# Staphylococcus aureus udk (Uridine kinase) [Q2FXW6]

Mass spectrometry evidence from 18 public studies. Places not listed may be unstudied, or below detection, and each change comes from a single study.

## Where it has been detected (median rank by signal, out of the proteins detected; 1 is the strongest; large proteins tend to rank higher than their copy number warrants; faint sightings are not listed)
• cultured cells; rank 550 of 1400 (16 studies, middle half 470 to 650)

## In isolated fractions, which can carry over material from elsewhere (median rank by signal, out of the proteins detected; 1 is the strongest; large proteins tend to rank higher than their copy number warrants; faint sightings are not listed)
• cultured cells, culture medium; rank 370 of 1400 (1 study)

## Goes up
• monensin-resistant mutant 2 vs susceptible parent strain — Staphylococcus aureus USA300 JE2 strains grown in Mueller-Hinton broth — 1.4-fold (n=2)
• monensin-resistant mutant 3 vs susceptible parent strain — Staphylococcus aureus USA300 JE2 strains grown in Mueller-Hinton broth — 1.4-fold (n=2)
• monensin-resistant mutant 4 vs susceptible parent strain — Staphylococcus aureus USA300 JE2 strains grown in Mueller-Hinton broth — 1.4-fold (n=2)
• growth in milk vs growth on bovine serum — Staphylococcus aureus JE2 (MRSA) cultures grown on agar — 1.7-fold (n=5)

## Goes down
• stationary phase vs exponential phase — Staphylococcus aureus NCTC8325 cultures in Mueller-Hinton broth — 2-fold (n=4)
• A549 cell infection environment vs TSB medium — ciprofloxacin-resistant Staphylococcus aureus (strain NCTC 8325 background) — 1.7-fold (n=3)
• 6 h vs 3 h of growth — cells of Staphylococcus aureus USA300 LAC grown in TSB — 1.7-fold (n=4)
• 16 h vs 3 h of growth — cells of Staphylococcus aureus USA300 LAC grown in TSB — 3-fold (n=4)
• 6 h vs 3 h of growth — secreted proteins from Staphylococcus aureus USA300 LAC cultures grown in TSB — 3.9-fold (n=4)
• 16 h vs 3 h of growth — secreted proteins from Staphylococcus aureus USA300 LAC cultures grown in TSB — 2.6-fold (n=4)

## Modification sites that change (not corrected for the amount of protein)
• T56 phosphorylation (Q2FXW6): stp deletion vs wild type — Staphylococcus aureus cultures exposed to acidic DMEM — 3.2-fold higher (n=4)